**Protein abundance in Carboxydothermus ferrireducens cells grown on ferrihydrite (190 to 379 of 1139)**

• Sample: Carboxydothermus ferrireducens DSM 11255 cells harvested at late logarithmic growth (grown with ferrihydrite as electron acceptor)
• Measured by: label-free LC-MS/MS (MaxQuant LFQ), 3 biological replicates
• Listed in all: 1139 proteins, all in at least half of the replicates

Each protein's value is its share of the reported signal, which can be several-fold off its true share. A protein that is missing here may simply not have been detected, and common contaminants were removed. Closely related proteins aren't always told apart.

Gene or accession,Name,Share (%)
2510419142CarfeDRAFT_00025110Argininekin,2510419142 CarfeDRAFT_00025110 Arginine kinase,0.071
2510416894CarfeDRAFT_00002400carbon-mono,"2510416894 CarfeDRAFT_00002400 carbon-monoxide dehydrogenase, catalytic subunit",0.071
2510418147CarfeDRAFT_00015090Predictedtr,2510418147 CarfeDRAFT_00015090 Predicted transcriptional regulators,0.071
2510417534CarfeDRAFT_00008910Methyl-acce,2510417534 CarfeDRAFT_00008910 Methyl-accepting chemotaxis protein,0.071
2510419004CarfeDRAFT_00023730hypothetica,2510419004 CarfeDRAFT_00023730 hypothetical protein,0.071
2510417359CarfeDRAFT_00007160hypothetica,2510417359 CarfeDRAFT_00007160 hypothetical protein,0.07
2510418484CarfeDRAFT_00018460PredictedFe,2510418484 CarfeDRAFT_00018460 Predicted Fe-S oxidoreductases,0.069
2510419052CarfeDRAFT_00024210CRISPRtypeI,2510419052 CarfeDRAFT_00024210 CRISPR type III-A/MTUBE-associated RAMP protein Csm3,0.069
2510419094CarfeDRAFT_00024630Uncharacter,2510419094 CarfeDRAFT_00024630 Uncharacterized conserved protein,0.068
2510418304CarfeDRAFT_00016660ATPsynthase,"2510418304 CarfeDRAFT_00016660 ATP synthase, F1 gamma subunit",0.068
2510418744CarfeDRAFT_00021110acetylornit,2510418744 CarfeDRAFT_00021110 acetylornithine and succinylornithine aminotransferases,0.066
2510417649CarfeDRAFT_00010070fructose-1,"2510417649 CarfeDRAFT_00010070 fructose-1,6-bisphosphate aldolase, class II, various bacterial and amitochondriate protist",0.065
2510418293CarfeDRAFT_00016550Glycine/ser,2510418293 CarfeDRAFT_00016550 Glycine/serine hydroxymethyltransferase,0.065
2510419213CarfeDRAFT_00025830ribosomalsu,2510419213 CarfeDRAFT_00025830 ribosomal subunit interface protein,0.065
2510418207CarfeDRAFT_00015690polyribonuc,2510418207 CarfeDRAFT_00015690 polyribonucleotide nucleotidyltransferase,0.065
2510416888CarfeDRAFT_00002340NADH-quinon,"2510416888 CarfeDRAFT_00002340 NADH-quinone oxidoreductase, E subunit",0.064
2510416686CarfeDRAFT_00000310dihydroxy-a,2510416686 CarfeDRAFT_00000310 dihydroxy-acid dehydratase,0.064
2510418865CarfeDRAFT_00022340Predictedac,2510418865 CarfeDRAFT_00022340 Predicted acetamidase/formamidase,0.063
2510418951CarfeDRAFT_00023200homocitrate,2510418951 CarfeDRAFT_00023200 homocitrate synthase NifV,0.063
2510416856CarfeDRAFT_00002020Cytosinedea,2510416856 CarfeDRAFT_00002020 Cytosine deaminase and related metal-dependent hydrolases,0.063
2510417869CarfeDRAFT_00012290phosphatetr,2510417869 CarfeDRAFT_00012290 phosphate transport system regulatory protein PhoU,0.062
2510417580CarfeDRAFT_00009370hypothetica,2510417580 CarfeDRAFT_00009370 hypothetical protein,0.061
2510418789CarfeDRAFT_0002156050Sribosoma,"2510418789 CarfeDRAFT_00021560 50S ribosomal protein L4, bacterial/organelle",0.06
2510419032CarfeDRAFT_00024010hypothetica,2510419032 CarfeDRAFT_00024010 hypothetical protein,0.06
2510417624CarfeDRAFT_00009810Ferritin-li,2510417624 CarfeDRAFT_00009810 Ferritin-like protein,0.06
2510418345CarfeDRAFT_00017070pyruvatekin,2510418345 CarfeDRAFT_00017070 pyruvate kinase,0.06
2510417390CarfeDRAFT_00007470ribosomalpr,"2510417390 CarfeDRAFT_00007470 ribosomal protein L19, bacterial type",0.06
2510419128CarfeDRAFT_00024970rRNAmethyla,"2510419128 CarfeDRAFT_00024970 rRNA methylase, putative, group 3",0.059
2510418614CarfeDRAFT_00019780protein-exp,"2510418614 CarfeDRAFT_00019780 protein-export membrane protein, SecD/SecF family",0.059
2510419138CarfeDRAFT_00025070hypothetica,2510419138 CarfeDRAFT_00025070 hypothetical protein,0.059
2510417363CarfeDRAFT_00007200acetatekina,2510417363 CarfeDRAFT_00007200 acetate kinase,0.058
2510418774CarfeDRAFT_00021410ribosomalpr,"2510418774 CarfeDRAFT_00021410 ribosomal protein L18, bacterial type",0.058
2510417442CarfeDRAFT_00007990hydro-lyase,"2510417442 CarfeDRAFT_00007990 hydro-lyases, Fe-S type, tartrate/fumarate subfamily, beta region",0.058
2510418352CarfeDRAFT_00017140dihydrodipi,2510418352 CarfeDRAFT_00017140 dihydrodipicolinate reductase,0.058
2510418604CarfeDRAFT_00019670dihydroorot,"2510418604 CarfeDRAFT_00019670 dihydroorotase, multifunctional complex type",0.057
2510419114CarfeDRAFT_00024830CRISPR-asso,"2510419114 CarfeDRAFT_00024830 CRISPR-associated protein Cas7/Cst2/DevR, subtype I-B/TNEAP",0.057
2510418130CarfeDRAFT_00014920Delta-amino,2510418130 CarfeDRAFT_00014920 Delta-aminolevulinic acid dehydratase,0.057
2510418198CarfeDRAFT_00015600Aldehyde:fe,2510418198 CarfeDRAFT_00015600 Aldehyde:ferredoxin oxidoreductase,0.057
2510418088CarfeDRAFT_00014500Methyl-acce,2510418088 CarfeDRAFT_00014500 Methyl-accepting chemotaxis protein,0.057
2510418893CarfeDRAFT_00022620ATP-depende,"2510418893 CarfeDRAFT_00022620 ATP-dependent protease HslVU, ATPase subunit",0.056
2510419103CarfeDRAFT_00024720prevent-hos,2510419103 CarfeDRAFT_00024720 prevent-host-death family protein,0.056
2510417816CarfeDRAFT_00011750sporulation,2510417816 CarfeDRAFT_00011750 sporulation transcription factor Spo0A,0.056
2510418772CarfeDRAFT_00021390ribosomalpr,"2510418772 CarfeDRAFT_00021390 ribosomal protein L30, bacterial/organelle",0.056
2510418729CarfeDRAFT_00020960RNDfamilyef,"2510418729 CarfeDRAFT_00020960 RND family efflux transporter, MFP subunit",0.056
2510416692CarfeDRAFT_000003703-isopropyl,"2510416692 CarfeDRAFT_00000370 3-isopropylmalate dehydratase, large subunit",0.055
2510419143CarfeDRAFT_00025120Uncharacter,2510419143 CarfeDRAFT_00025120 Uncharacterized protein with conserved CXXC pairs,0.055
2510416848CarfeDRAFT_00001940Aerobic-typ,"2510416848 CarfeDRAFT_00001940 Aerobic-type carbon monoxide dehydrogenase, small subunit CoxS/CutS homologs",0.055
2510418908CarfeDRAFT_00022770CoenzymeF42,"2510418908 CarfeDRAFT_00022770 Coenzyme F420-reducing hydrogenase, delta subunit",0.054
2510416797CarfeDRAFT_00001430prepilin-ty,2510416797 CarfeDRAFT_00001430 prepilin-type N-terminal cleavage/methylation domain,0.054
2510416838CarfeDRAFT_00001840UbiDfamilyd,2510416838 CarfeDRAFT_00001840 UbiD family decarboxylases,0.054
2510418903CarfeDRAFT_00022720Alcoholdehy,"2510418903 CarfeDRAFT_00022720 Alcohol dehydrogenase, class IV",0.053
2510419025CarfeDRAFT_00023940methionyl-t,2510419025 CarfeDRAFT_00023940 methionyl-tRNA synthetase/methionyl-tRNA synthetase C-terminal region/beta chain,0.053
2510418949CarfeDRAFT_00023180aspartyl/gl,"2510418949 CarfeDRAFT_00023180 aspartyl/glutamyl-tRNA(Asn/Gln) amidotransferase, A subunit",0.053
2510419081CarfeDRAFT_00024500phosphoribo,2510419081 CarfeDRAFT_00024500 phosphoribosylaminoimidazolecarboxamide formyltransferase/IMP cyclohydrolase,0.052
2510418803CarfeDRAFT_00021700phenylalany,"2510418803 CarfeDRAFT_00021700 phenylalanyl-tRNA synthetase, alpha subunit",0.052
2510417795CarfeDRAFT_00011540acetyl-CoAc,"2510417795 CarfeDRAFT_00011540 acetyl-CoA carboxylase, biotin carboxyl carrier protein/oxaloacetate decarboxylase alpha subunit",0.052
2510417160CarfeDRAFT_00005130ABC-typemet,"2510417160 CarfeDRAFT_00005130 ABC-type metal ion transport system, permease component",0.051
2510417737CarfeDRAFT_00010960ATPsulphury,2510417737 CarfeDRAFT_00010960 ATP sulphurylase,0.05
2510416890CarfeDRAFT_00002360Uncharacter,2510416890 CarfeDRAFT_00002360 Uncharacterized anaerobic dehydrogenase,0.05
2510418781CarfeDRAFT_0002148030Sribosoma,2510418781 CarfeDRAFT_00021480 30S ribosomal protein S17,0.05
2510416817CarfeDRAFT_00001630Trypsin-lik,"2510416817 CarfeDRAFT_00001630 Trypsin-like serine proteases, typically periplasmic, contain C-terminal PDZ domain",0.049
2510417028CarfeDRAFT_00003790Zn-dependen,"2510417028 CarfeDRAFT_00003790 Zn-dependent hydrolases, including glyoxylases",0.049
2510418613CarfeDRAFT_00019770ACTdomain-c,2510418613 CarfeDRAFT_00019770 ACT domain-containing protein,0.049
2510418813CarfeDRAFT_00021810tryptophans,"2510418813 CarfeDRAFT_00021810 tryptophan synthase, beta subunit",0.049
2510417264CarfeDRAFT_00006190PredictedDN,2510417264 CarfeDRAFT_00006190 Predicted DNA-binding proteins,0.049
2510418954CarfeDRAFT_00023230Isocitrate/,2510418954 CarfeDRAFT_00023230 Isocitrate/isopropylmalate dehydrogenase,0.048
2510417099CarfeDRAFT_00004500N-acetylmur,2510417099 CarfeDRAFT_00004500 N-acetylmuramoyl-L-alanine amidase,0.048
2510418466CarfeDRAFT_00018280ABC-typebra,"2510418466 CarfeDRAFT_00018280 ABC-type branched-chain amino acid transport systems, ATPase component",0.048
2510418879CarfeDRAFT_00022480prolyl-tRNA,"2510418879 CarfeDRAFT_00022480 prolyl-tRNA synthetase, family II",0.047
2510417673CarfeDRAFT_00010310Dissimilato,"2510417673 CarfeDRAFT_00010310 Dissimilatory sulfite reductase (desulfoviridin), alpha and beta subunits",0.047
2510419089CarfeDRAFT_00024580adenylosucc,2510419089 CarfeDRAFT_00024580 adenylosuccinate lyase,0.047
2510418807CarfeDRAFT_00021750ribosomalpr,2510418807 CarfeDRAFT_00021750 ribosomal protein L20,0.047
2510417650CarfeDRAFT_00010080fructose-6-,"2510417650 CarfeDRAFT_00010080 fructose-6-phosphate aldolase, TalC/MipB family",0.047
2510418358CarfeDRAFT_00017200conservedhy,2510418358 CarfeDRAFT_00017200 conserved hypothetical protein,0.046
2510417843CarfeDRAFT_00012030diaminopime,2510417843 CarfeDRAFT_00012030 diaminopimelate decarboxylase,0.046
2510417642CarfeDRAFT_00010000indolepyruv,"2510417642 CarfeDRAFT_00010000 indolepyruvate ferredoxin oxidoreductase, alpha subunit",0.046
2510418746CarfeDRAFT_00021130glutamateN-,2510418746 CarfeDRAFT_00021130 glutamate N-acetyltransferase/amino-acid acetyltransferase,0.046
2510417441CarfeDRAFT_00007980hydro-lyase,"2510417441 CarfeDRAFT_00007980 hydro-lyases, Fe-S type, tartrate/fumarate subfamily, alpha region",0.046
2510417402CarfeDRAFT_00007590proton-tran,"2510417402 CarfeDRAFT_00007590 proton-translocating NADH-quinone oxidoreductase, chain M",0.046
2510417283CarfeDRAFT_00006390ATP-depende,2510417283 CarfeDRAFT_00006390 ATP-dependent metalloprotease FtsH,0.045
2510418102CarfeDRAFT_00014640Uncharacter,2510418102 CarfeDRAFT_00014640 Uncharacterized Fe-S center protein,0.045
2510418795CarfeDRAFT_00021620penicillin-,"2510418795 CarfeDRAFT_00021620 penicillin-binding protein, 1A family",0.044
2510418315CarfeDRAFT_00016770cellshapede,"2510418315 CarfeDRAFT_00016770 cell shape determining protein, MreB/Mrl family",0.044
2510417304CarfeDRAFT_00006600UDP-N-acety,2510417304 CarfeDRAFT_00006600 UDP-N-acetylglucosamine diphosphorylase/glucosamine-1-phosphate N-acetyltransferase,0.043
2510419185CarfeDRAFT_00025550ribosomalpr,"2510419185 CarfeDRAFT_00025550 ribosomal protein L33, bacterial type",0.043
2510416876CarfeDRAFT_00002220Imidazolone,2510416876 CarfeDRAFT_00002220 Imidazolonepropionase and related amidohydrolases,0.043
2510417369CarfeDRAFT_00007260putativeeno,2510417369 CarfeDRAFT_00007260 putative enoyl-(acyl-carrier-protein) reductase II,0.043
2510418128CarfeDRAFT_00014900glutamate-1,"2510418128 CarfeDRAFT_00014900 glutamate-1-semialdehyde-2,1-aminomutase",0.042
2510417940CarfeDRAFT_00013000hypothetica,2510417940 CarfeDRAFT_00013000 hypothetical protein,0.042
2510417093CarfeDRAFT_00004440ABC-typesug,"2510417093 CarfeDRAFT_00004440 ABC-type sugar transport system, periplasmic component",0.041
2510416855CarfeDRAFT_00002010Permeases[C,2510416855 CarfeDRAFT_00002010 Permeases,0.041
2510416707CarfeDRAFT_00000530isoleucyl-t,2510416707 CarfeDRAFT_00000530 isoleucyl-tRNA synthetase,0.041
2510417327CarfeDRAFT_00006830Transketola,"2510417327 CarfeDRAFT_00006830 Transketolase, C-terminal subunit",0.041
2510416871CarfeDRAFT_00002170dihydrolipo,2510416871 CarfeDRAFT_00002170 dihydrolipoamide dehydrogenase,0.041
2510417032CarfeDRAFT_00003830Cytochromeb,2510417032 CarfeDRAFT_00003830 Cytochrome b(N-terminal)/b6/petB.,0.041
2510418214CarfeDRAFT_00015760translation,2510418214 CarfeDRAFT_00015760 translation initiation factor IF-2,0.041
2510417722CarfeDRAFT_00010800DNAgyrase,"2510417722 CarfeDRAFT_00010800 DNA gyrase, A subunit",0.04
2510417349CarfeDRAFT_00007060ribosomalpr,2510417349 CarfeDRAFT_00007060 ribosomal protein L28,0.04
2510416860CarfeDRAFT_00002060Predictedme,2510416860 CarfeDRAFT_00002060 Predicted metal-dependent hydrolase,0.039
2510418925CarfeDRAFT_00022940hypothetica,2510418925 CarfeDRAFT_00022940 hypothetical protein,0.039
2510418979CarfeDRAFT_00023480histidinol-,2510418979 CarfeDRAFT_00023480 histidinol-phosphate aminotransferase,0.038
2510416776CarfeDRAFT_00001220Formate-dep,"2510416776 CarfeDRAFT_00001220 Formate-dependent nitrite reductase, periplasmic cytochrome c552 subunit",0.038
2510417717CarfeDRAFT_00010750DNApolymera,"2510417717 CarfeDRAFT_00010750 DNA polymerase III, beta subunit",0.038
2510418180CarfeDRAFT_00015420Multimericf,2510418180 CarfeDRAFT_00015420 Multimeric flavodoxin WrbA,0.038
2510417041CarfeDRAFT_00003920penicillin-,2510417041 CarfeDRAFT_00003920 penicillin-binding protein 2,0.038
2510416847CarfeDRAFT_00001930Aerobic-typ,"2510416847 CarfeDRAFT_00001930 Aerobic-type carbon monoxide dehydrogenase, middle subunit CoxM/CutM homologs",0.038
2510417741CarfeDRAFT_00011000Predictedre,"2510417741 CarfeDRAFT_00011000 Predicted redox protein, regulator of disulfide bond formation",0.038
2510417054CarfeDRAFT_00004050ATP-depende,2510417054 CarfeDRAFT_00004050 ATP-dependent protease La,0.037
2510417080CarfeDRAFT_00004310hypothetica,2510417080 CarfeDRAFT_00004310 hypothetical protein,0.037
2510416795CarfeDRAFT_00001410pilusretrac,2510416795 CarfeDRAFT_00001410 pilus retraction protein PilT,0.037
2510417331CarfeDRAFT_00006870preproteint,"2510417331 CarfeDRAFT_00006870 preprotein translocase, SecA subunit",0.037
2510419207CarfeDRAFT_00025770Uncharacter,2510419207 CarfeDRAFT_00025770 Uncharacterized conserved protein containing a ferredoxin-like domain,0.037
2510418620CarfeDRAFT_00019840SpoIID/LytB,2510418620 CarfeDRAFT_00019840 SpoIID/LytB domain,0.037
2510416826CarfeDRAFT_00001720Glycosyltra,2510416826 CarfeDRAFT_00001720 Glycosyltransferase,0.036
2510418020CarfeDRAFT_00013810Chemotaxiss,2510418020 CarfeDRAFT_00013810 Chemotaxis signal transduction protein,0.036
2510417923CarfeDRAFT_00012830Fe2+/Zn2+up,2510417923 CarfeDRAFT_00012830 Fe2+/Zn2+ uptake regulation proteins,0.036
2510416839CarfeDRAFT_00001850Carbondioxi,2510416839 CarfeDRAFT_00001850 Carbon dioxide concentrating mechanism/carboxysome shell protein,0.036
2510419087CarfeDRAFT_00024560phosphoribo,"2510419087 CarfeDRAFT_00024560 phosphoribosylformylglycinamidine synthase, purS protein",0.035
2510418572CarfeDRAFT_00019350Micrococcal,2510418572 CarfeDRAFT_00019350 Micrococcal nuclease (thermonuclease) homologs,0.035
2510418777CarfeDRAFT_00021440Ribosomalpr,2510418777 CarfeDRAFT_00021440 Ribosomal protein S14,0.034
2510417382CarfeDRAFT_00007390Ornithine/a,2510417382 CarfeDRAFT_00007390 Ornithine/acetylornithine aminotransferase,0.034
2510418082CarfeDRAFT_00014440Archaealfru,"2510418082 CarfeDRAFT_00014440 Archaeal fructose 1,6-bisphosphatase",0.034
2510416944CarfeDRAFT_00002920RNApolymera,"2510416944 CarfeDRAFT_00002920 RNA polymerase sigma factor, sigma-70 family",0.034
2510417861CarfeDRAFT_00012210Fe-Soxidore,2510417861 CarfeDRAFT_00012210 Fe-S oxidoreductase,0.034
2510417946CarfeDRAFT_00013060putativemen,"2510417946 CarfeDRAFT_00013060 putative menaquinone biosynthesis protein, SCO4494 family",0.034
2510417755CarfeDRAFT_00011140Uncharacter,2510417755 CarfeDRAFT_00011140 Uncharacterized FAD-dependent dehydrogenases,0.034
2510417362CarfeDRAFT_00007190phosphateac,2510417362 CarfeDRAFT_00007190 phosphate acetyltransferase,0.034
2510417399CarfeDRAFT_00007560NADH:ubiqui,2510417399 CarfeDRAFT_00007560 NADH:ubiquinone oxidoreductase subunit 6 (chain J),0.033
2510419131CarfeDRAFT_00025000cysteinyl-t,2510419131 CarfeDRAFT_00025000 cysteinyl-tRNA synthetase,0.033
2510418085CarfeDRAFT_00014470Phosphosulf,2510418085 CarfeDRAFT_00014470 Phosphosulfolactate phosphohydrolase and related enzymes,0.033
2510417887CarfeDRAFT_00012470celldivisio,2510417887 CarfeDRAFT_00012470 cell division protein FtsA,0.033
2510417431CarfeDRAFT_00007880Cytochromec,2510417431 CarfeDRAFT_00007880 Cytochrome c biogenesis factor,0.033
2510417358CarfeDRAFT_00007150pantetheine,"2510417358 CarfeDRAFT_00007150 pantetheine-phosphate adenylyltransferase, bacterial",0.033
2510417012CarfeDRAFT_00003630N-terminald,2510417012 CarfeDRAFT_00003630 N-terminal domain of molybdenum-binding protein,0.032
2510417739CarfeDRAFT_00010980Dinucleotid,2510417739 CarfeDRAFT_00010980 Dinucleotide-utilizing enzymes involved in molybdopterin and thiamine biosynthesis family 2,0.032
2510416961CarfeDRAFT_00003100FAD/FMN-con,2510416961 CarfeDRAFT_00003100 FAD/FMN-containing dehydrogenases,0.032
2510418950CarfeDRAFT_00023190aspartyl/gl,"2510418950 CarfeDRAFT_00023190 aspartyl/glutamyl-tRNA(Asn/Gln) amidotransferase, B subunit",0.032
2510417663CarfeDRAFT_00010210Trypsin-lik,"2510417663 CarfeDRAFT_00010210 Trypsin-like serine proteases, typically periplasmic, contain C-terminal PDZ domain",0.032
2510418421CarfeDRAFT_00017830hypothetica,2510418421 CarfeDRAFT_00017830 hypothetical protein,0.032
2510417181CarfeDRAFT_00005340Transcripti,2510417181 CarfeDRAFT_00005340 Transcriptional regulator,0.032
2510418857CarfeDRAFT_00022250Uncharacter,2510418857 CarfeDRAFT_00022250 Uncharacterized enzyme of thiazole biosynthesis,0.031
2510419234CarfeDRAFT_00026040CRISPR-asso,"2510419234 CarfeDRAFT_00026040 CRISPR-associated protein, TM1802 family",0.031
2510418743CarfeDRAFT_00021100ornithineca,2510418743 CarfeDRAFT_00021100 ornithine carbamoyltransferase,0.031
2510416785CarfeDRAFT_00001310Molybdopter,2510416785 CarfeDRAFT_00001310 Molybdopterin biosynthesis enzyme,0.031
2510417645CarfeDRAFT_00010030arginyl-tRN,2510417645 CarfeDRAFT_00010030 arginyl-tRNA synthetase,0.031
2510418477CarfeDRAFT_00018390Carbonstarv,"2510418477 CarfeDRAFT_00018390 Carbon starvation protein, predicted membrane protein",0.031
2510416693CarfeDRAFT_000003803-isopropyl,"2510416693 CarfeDRAFT_00000380 3-isopropylmalate dehydratase, small subunit",0.031
2510418673CarfeDRAFT_00020380molybdenumc,2510418673 CarfeDRAFT_00020380 molybdenum cofactor biosynthesis protein MoaC,0.031
2510416980CarfeDRAFT_00003290ChaperoninG,2510416980 CarfeDRAFT_00003290 Chaperonin GroEL (HSP60 family),0.031
2510416846CarfeDRAFT_00001920adeninedeam,2510416846 CarfeDRAFT_00001920 adenine deaminase,0.031
2510418123CarfeDRAFT_00014850Uncharacter,2510418123 CarfeDRAFT_00014850 Uncharacterized conserved protein,0.031
2510416695CarfeDRAFT_000004002-isopropyl,2510416695 CarfeDRAFT_00000400 2-isopropylmalate synthase/homocitrate synthase family protein,0.031
2510416836CarfeDRAFT_00001820Amidasesrel,2510416836 CarfeDRAFT_00001820 Amidases related to nicotinamidase,0.03
2510418112CarfeDRAFT_00014740Heterodisul,"2510418112 CarfeDRAFT_00014740 Heterodisulfide reductase, subunit C",0.03
2510418745CarfeDRAFT_00021120acetylgluta,2510418745 CarfeDRAFT_00021120 acetylglutamate kinase,0.03
2510416897CarfeDRAFT_00002430Alkylhydrop,"2510416897 CarfeDRAFT_00002430 Alkyl hydroperoxide reductase, large subunit",0.03
2510417280CarfeDRAFT_00006360Methyl-acce,2510417280 CarfeDRAFT_00006360 Methyl-accepting chemotaxis protein,0.03
2510418340CarfeDRAFT_00017020TryptophanR,2510418340 CarfeDRAFT_00017020 Tryptophan RNA-binding attenuator protein.,0.03
2510416979CarfeDRAFT_00003280Molecularch,2510416979 CarfeDRAFT_00003280 Molecular chaperone GrpE (heat shock protein),0.029
2510418111CarfeDRAFT_00014730Heterodisul,"2510418111 CarfeDRAFT_00014730 Heterodisulfide reductase, subunit B",0.029
2510417206CarfeDRAFT_00005610L-aspartate,2510417206 CarfeDRAFT_00005610 L-aspartate oxidase,0.029
2510418100CarfeDRAFT_00014620spermidines,2510418100 CarfeDRAFT_00014620 spermidine synthase,0.029
2510418606CarfeDRAFT_00019690Pyrimidineo,2510418606 CarfeDRAFT_00019690 Pyrimidine operon attenuation protein/uracil phosphoribosyltransferase,0.029
2510418225CarfeDRAFT_00015870Carbondioxi,2510418225 CarfeDRAFT_00015870 Carbon dioxide concentrating mechanism/carboxysome shell protein,0.029
2510417716CarfeDRAFT_00010740chromosomal,2510417716 CarfeDRAFT_00010740 chromosomal replication initiator protein DnaA,0.029
2510417251CarfeDRAFT_00006060hypothetica,2510417251 CarfeDRAFT_00006060 hypothetical protein,0.029
2510417107CarfeDRAFT_00004590Electrontra,"2510417107 CarfeDRAFT_00004590 Electron transfer flavoprotein, beta subunit",0.029
2510417708CarfeDRAFT_00010660ParB-likepa,2510417708 CarfeDRAFT_00010660 ParB-like partition proteins,0.028
2510416840CarfeDRAFT_00001860Ethanolamin,2510416840 CarfeDRAFT_00001860 Ethanolamine utilization protein,0.028
2510417721CarfeDRAFT_00010790DNAgyrase,"2510417721 CarfeDRAFT_00010790 DNA gyrase, B subunit",0.028
2510418816CarfeDRAFT_00021840anthranilat,2510418816 CarfeDRAFT_00021840 anthranilate phosphoribosyltransferase,0.028
2510416953CarfeDRAFT_00003010glycyl-tRNA,"2510416953 CarfeDRAFT_00003010 glycyl-tRNA synthetase, tetrameric type, beta subunit",0.028
2510417683CarfeDRAFT_00010410singlestran,2510417683 CarfeDRAFT_00010410 single stranded DNA-binding protein (ssb),0.027
2510419252CarfeDRAFT_00026220phosphopant,"2510419252 CarfeDRAFT_00026220 phosphopantothenoylcysteine decarboxylase/phosphopantothenate--cysteine ligase, prokaryotic",0.027
2510419132CarfeDRAFT_00025010serineO-ace,2510419132 CarfeDRAFT_00025010 serine O-acetyltransferase,0.027
2510417873CarfeDRAFT_00012330Predictedex,2510417873 CarfeDRAFT_00012330 Predicted exonuclease of the beta-lactamase fold involved in RNA processing,0.027
2510419083CarfeDRAFT_00024520phosphoribo,2510419083 CarfeDRAFT_00024520 phosphoribosylaminoimidazole synthetase,0.027
2510417021CarfeDRAFT_00003720ribosomalpr,2510417021 CarfeDRAFT_00003720 ribosomal protein L21,0.027
2510417401CarfeDRAFT_00007580proton-tran,"2510417401 CarfeDRAFT_00007580 proton-translocating NADH-quinone oxidoreductase, chain L",0.027
2510417447CarfeDRAFT_00008040Malicenzyme,2510417447 CarfeDRAFT_00008040 Malic enzyme,0.027
2510416885CarfeDRAFT_00002310CoenzymeF39,2510416885 CarfeDRAFT_00002310 Coenzyme F390 synthetase,0.027
2510419246CarfeDRAFT_00026160LL-diaminop,2510419246 CarfeDRAFT_00026160 LL-diaminopimelate aminotransferase,0.026
2510418947CarfeDRAFT_00023160DNAligase,"2510418947 CarfeDRAFT_00023160 DNA ligase, NAD-dependent",0.026
2510417818CarfeDRAFT_00011770Proteinofun,2510417818 CarfeDRAFT_00011770 Protein of unknown function (DUF3186).,0.026
2510417724CarfeDRAFT_00010820pyridoxal5',"2510417724 CarfeDRAFT_00010820 pyridoxal 5-phosphate synthase, glutaminase subunit Pdx2",0.026
2510418478CarfeDRAFT_00018400dipeptidase,"2510418478 CarfeDRAFT_00018400 dipeptidase, putative",0.026
2510417266CarfeDRAFT_00006210Nitrate/TMA,"2510417266 CarfeDRAFT_00006210 Nitrate/TMAO reductases, membrane-bound tetraheme cytochrome c subunit",0.026
2510418285CarfeDRAFT_00016470ribosomalpr,2510418285 CarfeDRAFT_00016470 ribosomal protein L31,0.026
2510419144CarfeDRAFT_00025130Transcripti,2510419144 CarfeDRAFT_00025130 Transcriptional repressor of class III stress genes,0.026
2510418638CarfeDRAFT_00020020ABC-typeunc,"2510418638 CarfeDRAFT_00020020 ABC-type uncharacterized transport systems, ATPase components",0.026